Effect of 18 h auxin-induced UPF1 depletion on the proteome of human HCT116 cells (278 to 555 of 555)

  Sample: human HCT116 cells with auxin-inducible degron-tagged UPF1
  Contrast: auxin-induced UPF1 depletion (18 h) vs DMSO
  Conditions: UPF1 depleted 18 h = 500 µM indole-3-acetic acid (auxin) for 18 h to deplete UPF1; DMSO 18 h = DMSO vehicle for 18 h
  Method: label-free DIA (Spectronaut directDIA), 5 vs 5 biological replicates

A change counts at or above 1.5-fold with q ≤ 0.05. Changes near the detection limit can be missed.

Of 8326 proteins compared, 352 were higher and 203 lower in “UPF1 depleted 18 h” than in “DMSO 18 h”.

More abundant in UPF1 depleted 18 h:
Gene	Accession	Description	Fold change	Same direction in
GGACT	Q9BVM4	Gamma-glutamylaminecyclotransferase	2×	5/5
TRAPPC6A	O75865	Trafficking protein particle complex subunit 6A	1.9×	5/5
SLC7A1	P30825	High affinity cationic amino acid transporter 1	1.9×	5/5
MLLT6	P55198	Protein AF-17	1.9×	5/5
ZFP36L1	Q07352	mRNA decay activator protein ZFP36L1	1.9×	5/5
FAM241B	Q96D05	Protein FAM241B	1.9×	5/5
NISCH	Q9Y2I1	Nischarin	1.9×	5/5
CBLC	Q9ULV8	E3 ubiquitin-protein ligase CBL-C	1.9×	5/5
TP53I3	Q53FA7	Quinone oxidoreductase PIG3	1.9×	5/5
HSPB8	Q9UJY1	Heat shock protein beta-8	1.9×	5/5
PLXNA3	P51805	Plexin-A3	1.9×	5/5
SPG11	Q96JI7	Spatacsin	1.9×	5/5
YPEL5	P62699	Protein yippee-like 5	1.9×	5/5
PPCDC	Q96CD2	Phosphopantothenoylcysteine decarboxylase	1.9×	5/5
CAMKK1	Q8N5S9	Calcium/calmodulin-dependent protein kinase kinase 1	1.9×	5/5
APOE	P02649	Apolipoprotein E	1.9×	5/5
ABHD3	Q8WU67	Phospholipase ABHD3	1.9×	5/5
TXNL4B	Q9NX01	Thioredoxin-like protein 4B	1.9×	5/5
SNAPC5	O75971	snRNA-activating protein complex subunit 5	1.9×	5/5
PHF20L1	A8MW92	PHD finger protein 20-like protein 1	1.9×	5/5
TNPO2	O14787	Transportin-2	1.9×	5/5
AKAP3	O75969	A-kinase anchor protein 3	1.9×	5/5
LZTR1	Q8N653	Leucine-zipper-like transcriptional regulator 1	1.9×	5/5
GOSR2	O14653	Golgi SNAP receptor complex member 2	1.9×	5/5
FAAH2	Q6GMR7	Fatty-acid amide hydrolase 2	1.9×	5/5
ESCO1	Q5FWF5	N-acetyltransferase ESCO1	1.8×	5/5
UIMC1	Q96RL1	BRCA1-A complex subunit RAP80	1.8×	5/5
ZFAND3	Q9H8U3	AN1-type zinc finger protein 3	1.8×	5/5
DAP	P51397	Death-associated protein 1	1.8×	5/5
CDAN1	Q8IWY9	Codanin-1	1.8×	5/5
MZT1	Q08AG7	Mitotic-spindle organizing protein 1	1.8×	5/5
TMBIM1	Q969X1	Protein lifeguard 3	1.8×	5/5
PFKFB4	Q16877	6-phosphofructo-2-kinase/fructose-2,6-bisphosphatase 4	1.8×	5/5
PPP1R35	Q8TAP8	Protein phosphatase 1 regulatory subunit 35	1.8×	5/5
TMEM87A	Q8NBN3	Transmembrane protein 87A	1.8×	5/5
FCHSD1	Q86WN1	F-BAR and double SH3 domains protein 1	1.8×	5/5
PRKAB1	Q9Y478	5'-AMP-activated protein kinase subunit beta-1	1.8×	5/5
TIMM10B	Q9Y5J6	Mitochondrial import inner membrane translocase subunit Tim10 B	1.8×	5/5
SLX4	Q8IY92	Structure-specific endonuclease subunit SLX4	1.8×	5/5
BAG1	Q99933	BAG family molecular chaperone regulator 1	1.8×	5/5
SPPL2B	Q8TCT7	Signal peptide peptidase-like 2B	1.8×	5/5
RFFL	Q8WZ73	E3 ubiquitin-protein ligase rififylin	1.8×	5/5
PCK2	Q16822	Phosphoenolpyruvate carboxykinase [GTP], mitochondrial	1.8×	5/5
TUFT1	Q9NNX1	Tuftelin	1.8×	5/5
AARS2	Q5JTZ9	Alanine--tRNA ligase, mitochondrial	1.8×	5/5
PTCD2	Q8WV60	Pentatricopeptide repeat-containing protein 2, mitochondrial	1.8×	5/5
CEBPB	P17676	CCAAT/enhancer-binding protein beta	1.8×	5/5
SRSF2	Q01130	Serine/arginine-rich splicing factor 2	1.8×	5/5
REV3L	O60673	DNA polymerase zeta catalytic subunit	1.8×	5/5
SREBF2	Q12772	Sterol regulatory element-binding protein 2	1.8×	5/5
AIFM2	Q9BRQ8	Ferroptosis suppressor protein 1	1.8×	5/5
HLA-E	P13747	HLA class I histocompatibility antigen, alpha chain E	1.8×	5/5
DHCR7	Q9UBM7	7-dehydrocholesterol reductase	1.8×	5/5
SYVN1	Q86TM6	E3 ubiquitin-protein ligase synoviolin	1.8×	5/5
MBD4	O95243	Methyl-CpG-binding domain protein 4	1.8×	5/5
R3HDM4	Q96D70	R3H domain-containing protein 4	1.8×	5/5
RNF5	Q99942	E3 ubiquitin-protein ligase RNF5	1.8×	5/5
KDM4A	O75164	Lysine-specific demethylase 4A	1.7×	5/5
CLCC1	Q96S66	Chloride channel CLIC-like protein 1	1.7×	5/5
BET1	O15155	BET1 homolog	1.7×	5/5
SNAPC3	Q92966	snRNA-activating protein complex subunit 3	1.7×	5/5
CNPY4	Q8N129	Protein canopy homolog 4	1.7×	5/5
TRNP1	Q6NT89	TMF-regulated nuclear protein 1	1.7×	5/5
ACTA2	P62736	Actin, aortic smooth muscle	1.7×	5/5
ATAD5	Q96QE3	ATPase family AAA domain-containing protein 5	1.7×	5/5
CLDN4	O14493	Claudin-4	1.7×	5/5
PRKAB2	O43741	5'-AMP-activated protein kinase subunit beta-2	1.7×	5/5
PRKAG1	P54619	5'-AMP-activated protein kinase subunit gamma-1	1.7×	5/5
NKIRAS2	Q9NYR9	NF-kappa-B inhibitor-interacting Ras-like protein 2	1.7×	5/5
CDKN2B	P42772	Cyclin-dependent kinase 4 inhibitor B	1.7×	5/5
KCTD5	Q9NXV2	BTB/POZ domain-containing protein KCTD5	1.7×	5/5
TYK2	P29597	Non-receptor tyrosine-protein kinase TYK2	1.7×	5/5
KIAA1217	Q5T5P2	Sickle tail protein homolog	1.7×	5/5
IER2	Q9BTL4	Immediate early response gene 2 protein	1.7×	5/5
SEL1L	Q9UBV2	Protein sel-1 homolog 1	1.7×	5/5
BBS1	Q8NFJ9	BBSome complex member BBS1	1.7×	5/5
LDAF1	Q96B96	Lipid droplet assembly factor 1	1.7×	5/5
CEP95	Q96GE4	Centrosomal protein of 95 kDa	1.7×	5/5
ADGRG6	Q86SQ4	Adhesion G-protein coupled receptor G6	1.7×	5/5
CASP8	Q14790	Caspase-8	1.7×	5/5
NAGS	Q8N159	N-acetylglutamate synthase, mitochondrial	1.7×	5/5
LDAH	Q9H6V9	Lipid droplet-associated hydrolase	1.7×	5/5
AP1S3	Q96PC3	AP-1 complex subunit sigma-3	1.7×	5/5
IRS2	Q9Y4H2	Insulin receptor substrate 2	1.7×	5/5
LARP1B	Q659C4	La-related protein 1B	1.7×	5/5
NBDY	A0A0U1RRE5	Negative regulator of P-body association	1.7×	5/5
HYOU1	Q9Y4L1	Hypoxia up-regulated protein 1	1.7×	5/5
FHIP2B	Q86V87	FHF complex subunit HOOK-interacting protein 2B	1.7×	5/5
CYP4F11	Q9HBI6	Cytochrome P450 4F11	1.7×	5/5
TRIM7	Q9C029	E3 ubiquitin-protein ligase TRIM7	1.7×	5/5
TYSND1	Q2T9J0	Peroxisomal leader peptide-processing protease	1.7×	5/5
ATG2B	Q96BY7	Autophagy-related protein 2 homolog B	1.7×	5/5
FDFT1	P37268	Squalene synthase	1.7×	5/5
CCDC137	Q6PK04	Coiled-coil domain-containing protein 137	1.7×	5/5
MPV17L2	Q567V2	Mpv17-like protein 2	1.7×	5/5
TMEM41B	Q5BJD5	Transmembrane protein 41B	1.7×	5/5
GLUL	P15104	Glutamine synthetase	1.7×	5/5
FSTL3	O95633	Follistatin-related protein 3	1.7×	5/5
SNX11	Q9Y5W9	Sorting nexin-11	1.7×	5/5
ABHD5	Q8WTS1	1-acylglycerol-3-phosphate O-acyltransferase ABHD5	1.6×	5/5
TSR2	Q969E8	Pre-rRNA-processing protein TSR2 homolog	1.6×	5/5
CHMP1B	Q7LBR1	Charged multivesicular body protein 1b	1.6×	5/5
LAMB2	P55268	Laminin subunit beta-2	1.6×	5/5
FAM118A	Q9NWS6	Protein FAM118A	1.6×	5/5
ENSG00000291171	ENSG00000291171_NMDRHT00082071_1149_2405		1.6×	5/5
ARFRP1	Q13795	ADP-ribosylation factor-related protein 1	1.6×	5/5
BRAP	Q7Z569	BRCA1-associated protein	1.6×	5/5
VWDE	Q8N2E2	von Willebrand factor D and EGF domain-containing protein	1.6×	5/5
RUFY2	Q8WXA3	RUN and FYVE domain-containing protein 2	1.6×	5/5
SNX24	Q9Y343	Sorting nexin-24	1.6×	5/5
CD55	P08174	Complement decay-accelerating factor	1.6×	5/5
SMG5	Q9UPR3	Nonsense-mediated mRNA decay factor SMG5	1.6×	5/5
CLK4	Q9HAZ1	Dual specificity protein kinase CLK4	1.6×	5/5
TAF1C	Q15572	TATA box-binding protein-associated factor RNA polymerase I subunit C	1.6×	5/5
JMJD4	Q9H9V9	2-oxoglutarate and iron-dependent oxygenase JMJD4	1.6×	5/5
CDK10	Q15131	Cyclin-dependent kinase 10	1.6×	5/5
HSPA5	P11021	Endoplasmic reticulum chaperone BiP	1.6×	5/5
CDKN2D	P55273	Cyclin-dependent kinase 4 inhibitor D	1.6×	5/5
KATNBL1	Q9H079	KATNB1-like protein 1	1.6×	5/5
CPA4	Q9UI42	Carboxypeptidase A4	1.6×	5/5
HSPA1B	P0DMV9	Heat shock 70 kDa protein 1B	1.6×	5/5
S100A14	Q9HCY8	Protein S100-A14	1.6×	5/5
C3orf52	C3orf52_NMDRHT00275974_50_700_NMDRHT0027		1.6×	5/5
MCL1	Q07820	Induced myeloid leukemia cell differentiation protein Mcl-1	1.6×	5/5
POTEJ	P0CG39	POTE ankyrin domain family member J	1.6×	5/5
C1orf159	Q96HA4	Uncharacterized protein C1orf159	1.6×	5/5
NR1H2	P55055	Oxysterols receptor LXR-beta	1.6×	5/5
SLC25A25	Q6KCM7	Mitochondrial adenyl nucleotide antiporter SLC25A25	1.6×	5/5
HSD17B7	P56937	3-keto-steroid reductase/17-beta-hydroxysteroid dehydrogenase 7	1.6×	5/5
A0A590UJ96	A0A590UJ96	Uncharacterized protein	1.6×	5/5
CENPJ	F6VUX8	Centromere protein J	1.6×	5/5
PISD	Q9UG56	Phosphatidylserine decarboxylase proenzyme, mitochondrial	1.6×	5/5
SELENOK	Q9Y6D0	Selenoprotein K	1.6×	5/5
ASNS	P08243	Asparagine synthetase [glutamine-hydrolyzing]	1.6×	5/5
DNMBP	Q6XZF7	Dynamin-binding protein	1.6×	5/5
SLFN5	Q08AF3	Schlafen family member 5	1.6×	5/5
NFE2L1	Q14494	Endoplasmic reticulum membrane sensor NFE2L1	1.6×	5/5
CCDC32	Q9BV29	Coiled-coil domain-containing protein 32	1.6×	5/5
JUND	P17535	Transcription factor JunD	1.6×	5/5
KIAA1191	Q96A73	Putative monooxygenase p33MONOX	1.6×	5/5
RNF187	Q5TA31	E3 ubiquitin-protein ligase RNF187	1.6×	5/5
VCPKMT	Q9H867	Protein N-lysine methyltransferase METTL21D	1.6×	5/5
CNTNAP3	Q9BZ76	Contactin-associated protein-like 3	1.6×	5/5
PMAIP1	Q13794	Phorbol-12-myristate-13-acetate-induced protein 1	1.6×	5/5
PSAT1	Q9Y617	Phosphoserine aminotransferase	1.6×	5/5
NMNAT1	Q9HAN9	Nicotinamide/nicotinic acid mononucleotide adenylyltransferase 1	1.6×	5/5
MYADM	Q96S97	Myeloid-associated differentiation marker	1.6×	5/5
ALAD	P13716	Delta-aminolevulinic acid dehydratase	1.6×	5/5
ORC6	Q9Y5N6	Origin recognition complex subunit 6	1.6×	5/5
HMGCS1	Q01581	Hydroxymethylglutaryl-CoA synthase, cytoplasmic	1.6×	5/5
SMOX	Q9NWM0	Spermine oxidase	1.6×	5/5
DNAJC25	Q9H1X3	DnaJ homolog subfamily C member 25	1.6×	5/5
MAFG	O15525	Transcription factor MafG	1.6×	5/5
RELB	Q01201	Transcription factor RelB	1.6×	5/5
ENTPD7	Q9NQZ7	Ectonucleoside triphosphate diphosphohydrolase 7	1.6×	5/5
COQ8A	Q8NI60	Atypical kinase COQ8A, mitochondrial	1.6×	5/5
BLVRB	P30043	Flavin reductase (NADPH)	1.6×	5/5
HSPA13	P48723	Heat shock 70 kDa protein 13	1.6×	5/5
IKBKB	O14920	Inhibitor of nuclear factor kappa-B kinase subunit beta	1.6×	5/5
MICB	Q29980	MHC class I polypeptide-related sequence B	1.6×	5/5
ROBO3	Q96MS0	Roundabout homolog 3	1.6×	5/5
NR2C1	P13056	Nuclear receptor subfamily 2 group C member 1	1.6×	5/5
FOXO3	O43524	Forkhead box protein O3	1.6×	5/5
OARD1	Q9Y530	ADP-ribose glycohydrolase OARD1	1.6×	5/5
PLAU	P00749	Urokinase-type plasminogen activator	1.6×	5/5
IBA57	Q5T440	Iron-sulfur cluster assembly factor IBA57, mitochondrial	1.6×	5/5
MPZL2	O60487	Myelin protein zero-like protein 2	1.6×	5/5
PNPLA2	Q96AD5	Patatin-like phospholipase domain-containing protein 2	1.6×	5/5
CCDC186	Q7Z3E2	Coiled-coil domain-containing protein 186	1.6×	5/5
ING4	Q9UNL4	Inhibitor of growth protein 4	1.6×	5/5
ADGRG1	Q9Y653	Adhesion G-protein coupled receptor G1	1.6×	5/5
SQSTM1	Q13501	Sequestosome-1	1.6×	5/5
PPT2	Q9UMR5	Lysosomal thioesterase PPT2	1.6×	5/5
CNNM3	Q8NE01	Metal transporter CNNM3	1.6×	5/5
ELOVL5	Q9NYP7	Very long chain fatty acid elongase 5	1.6×	5/5
BDP1	A6H8Y1	Transcription factor TFIIIB component B'' homolog	1.6×	5/5
PRKRIP1	Q9H875	PRKR-interacting protein 1	1.6×	5/5
PLCD1	P51178	1-phosphatidylinositol 4,5-bisphosphate phosphodiesterase delta-1	1.6×	5/5
PACC1	Q9H813	Proton-activated chloride channel	1.6×	5/5
CYB5R1	Q9UHQ9	NADH-cytochrome b5 reductase 1	1.6×	5/5
MAF1	Q9H063	Repressor of RNA polymerase III transcription MAF1 homolog	1.6×	5/5
MICAL3	Q7RTP6	[F-actin]-monooxygenase MICAL3	1.6×	5/5
LAMC2	Q13753	Laminin subunit gamma-2	1.6×	5/5
C19orf25	Q9UFG5	UPF0449 protein C19orf25	1.5×	5/5
POTEI	P0CG38	POTE ankyrin domain family member I	1.5×	5/5
GATD1	Q8NB37	Glutamine amidotransferase-like class 1 domain-containing protein 1	1.5×	5/5
POFUT2	Q9Y2G5	GDP-fucose protein O-fucosyltransferase 2	1.5×	5/5
CEP290	O15078	Centrosomal protein of 290 kDa	1.5×	5/5
DIP2A	Q14689	Disco-interacting protein 2 homolog A	1.5×	5/5
AARS1	P49588	Alanine--tRNA ligase, cytoplasmic	1.5×	5/5
GMPPB	Q9Y5P6	Mannose-1-phosphate guanylyltransferase catalytic subunit beta	1.5×	5/5
SFT2D2	O95562	Vesicle transport protein SFT2B	1.5×	5/5
ATF6	P18850	Cyclic AMP-dependent transcription factor ATF-6 alpha	1.5×	5/5
EIF4EBP1	Q13541	Eukaryotic translation initiation factor 4E-binding protein 1	1.5×	5/5
ZFYVE27	Q5T4F4	Protrudin	1.5×	5/5
MTG2	Q9H4K7	Mitochondrial ribosome-associated GTPase 2	1.5×	5/5
CYP51A1	Q16850	Lanosterol 14-alpha demethylase	1.5×	5/5
EPDR1	Q9UM22	Mammalian ependymin-related protein 1	1.5×	5/5
DNAJB4	Q9UDY4	DnaJ homolog subfamily B member 4	1.5×	5/5
SLC35C2	Q9NQQ7	Solute carrier family 35 member C2	1.5×	5/5
PAFAH2	Q99487	Platelet-activating factor acetylhydrolase 2, cytoplasmic	1.5×	5/5
GPRC5A	Q8NFJ5	Retinoic acid-induced protein 3	1.5×	5/5
ACSL3	O95573	Fatty acid CoA ligase Acsl3	1.5×	5/5
CDCP1	Q9H5V8	CUB domain-containing protein 1	1.5×	5/5
ENOX2	Q16206	Ecto-NOX disulfide-thiol exchanger 2	1.5×	5/5
CEP89	Q96ST8	Centrosomal protein of 89 kDa	1.5×	5/5
LAT2	Q9GZY6	Linker for activation of T-cells family member 2	1.5×	5/5
PVR	P15151	Poliovirus receptor	1.5×	5/5
SH2B1	Q9NRF2	SH2B adapter protein 1	1.5×	5/5
USP4	Q13107	Ubiquitin carboxyl-terminal hydrolase 4	1.5×	5/5
PAN2	Q504Q3	PAN2-PAN3 deadenylation complex catalytic subunit PAN2	1.5×	5/5
AFF4	Q9UHB7	AF4/FMR2 family member 4	1.5×	5/5
SYNJ2	O15056	Synaptojanin-2	1.5×	5/5

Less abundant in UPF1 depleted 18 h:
Gene name	Accession	Name	Fold change	Same direction in
BMP8A	Q7Z5Y6	Bone morphogenetic protein 8A	1.6×	5/5
TCF12	Q99081	Transcription factor 12	1.6×	5/5
RNF169	Q8NCN4	E3 ubiquitin-protein ligase RNF169	1.6×	5/5
RAI1	Q7Z5J4	Retinoic acid-induced protein 1	1.6×	5/5
TRDMT1	O14717	tRNA (cytosine(38)-C(5))-methyltransferase	1.6×	5/5
AXL	P30530	Tyrosine-protein kinase receptor UFO	1.6×	5/5
CHCHD2	Q9Y6H1	Coiled-coil-helix-coiled-coil-helix domain-containing protein 2	1.6×	5/5
NXPH4	O95158	Neurexophilin-4	1.6×	4/4
H1-5	P16401	Histone H1.5	1.6×	5/5
NAB1	Q13506	NGFI-A-binding protein 1	1.6×	5/5
NCAPD3	P42695	Condensin-2 complex subunit D3	1.6×	5/5
USP37	Q86T82	Ubiquitin carboxyl-terminal hydrolase 37	1.6×	5/5
WEE1	P30291	Wee1-like protein kinase	1.6×	5/5
CRLF1	O75462	Cytokine receptor-like factor 1	1.6×	4/4
SEPTIN3	Q9UH03	Neuronal-specific septin-3	1.6×	4/4
PXDN	Q92626	Peroxidasin homolog	1.6×	5/5
ZNF217	O75362	Zinc finger protein 217	1.6×	5/5
ZNF618	Q5T7W0	Zinc finger protein 618	1.6×	5/5
SRD5A3	Q9H8P0	Polyprenal reductase	1.6×	5/5
NKAPD1	Q6ZUT1	Uncharacterized protein NKAPD1	1.6×	5/5
NES	P48681	Nestin	1.6×	5/5
STK3	Q13188	Serine/threonine-protein kinase 3	1.6×	5/5
AKAP11	Q9UKA4	A-kinase anchor protein 11	1.6×	5/5
HMGXB3	Q12766	HMG domain-containing protein 3	1.6×	5/5
SCD5	Q86SK9	Stearoyl-CoA desaturase 5	1.6×	5/5
TCEAL4	Q96EI5	Transcription elongation factor A protein-like 4	1.6×	5/5
KLF10	Q13118	Krueppel-like factor 10	1.6×	5/5
RAB27B	O00194	Ras-related protein Rab-27B	1.6×	5/5
PDK3	Q15120	[Pyruvate dehydrogenase (acetyl-transferring)] kinase isozyme 3, mitochondrial	1.5×	5/5
PSRC1	Q6PGN9	Proline/serine-rich coiled-coil protein 1	1.5×	5/5
GAL	P22466	Galanin peptides	1.5×	5/5
NR2F1	P10589	COUP transcription factor 1	1.5×	5/5
SDC1	P18827	Syndecan-1	1.5×	5/5
BORA	Q6PGQ7	Protein aurora borealis	1.5×	5/5
WNT16	Q9UBV4	Protein Wnt-16	1.5×	5/5
NDFIP1	Q9BT67	NEDD4 family-interacting protein 1	1.5×	5/5
ZNF503	Q96F45	Zinc finger protein 503	1.5×	5/5
APBB1	O00213	Amyloid beta precursor protein binding family B member 1	1.5×	5/5
ZC3H3	Q8IXZ2	Zinc finger CCCH domain-containing protein 3	1.5×	5/5
STK4	Q13043	Serine/threonine-protein kinase 4	1.5×	5/5
E2F8	A0AVK6	Transcription factor E2F8	1.5×	5/5
PCBP4	P57723	Poly(rC)-binding protein 4	1.5×	5/5
NUFIP1	Q9UHK0	FMR1-interacting protein NUFIP1	1.5×	5/5
PLOD2	O00469	Procollagen-lysine,2-oxoglutarate 5-dioxygenase 2	1.5×	5/5
MAN1A1	P33908	Mannosyl-oligosaccharide 1,2-alpha-mannosidase IA	1.5×	5/5
RIPOR1	Q6ZS17	Rho family-interacting cell polarization regulator 1	1.5×	5/5
MKLN1	Q9UL63	Muskelin	1.5×	5/5
CUEDC2	Q9H467	CUE domain-containing protein 2	1.5×	5/5
TIMP1	P01033	Metalloproteinase inhibitor 1	1.5×	5/5
ELF1	P32519	ETS-related transcription factor Elf-1	1.5×	5/5
ATP13A3	Q9H7F0	Polyamine-transporting ATPase 13A3	1.5×	5/5
ANLN	Q9NQW6	Anillin	1.5×	5/5
POLR1H	Q9P1U0	DNA-directed RNA polymerase I subunit RPA12	1.5×	5/5
ETV4	P43268	ETS translocation variant 4	1.5×	5/5
THEMIS2	Q5TEJ8	Protein THEMIS2	1.5×	5/5
LAMB1	P07942	Laminin subunit beta-1	1.5×	5/5
SUFU	Q9UMX1	Suppressor of fused homolog	1.5×	5/5
ADAT1	Q9BUB4	tRNA-specific adenosine deaminase 1	1.5×	4/4
M1AP	Q8TC57	Meiosis 1 arrest protein	1.5×	5/5
PEX3	P56589	Peroxisomal biogenesis factor 3	1.5×	5/5
HIVEP1	P15822	Zinc finger protein 40	1.5×	5/5
SLC38A10	Q9HBR0	Solute carrier family 38 member 10	1.5×	5/5
NR2F2	P24468	COUP transcription factor 2	1.5×	5/5
MARS2	Q96GW9	Methionine--tRNA ligase, mitochondrial	1.5×	5/5
RECQL4	O94761	ATP-dependent DNA helicase Q4	1.5×	5/5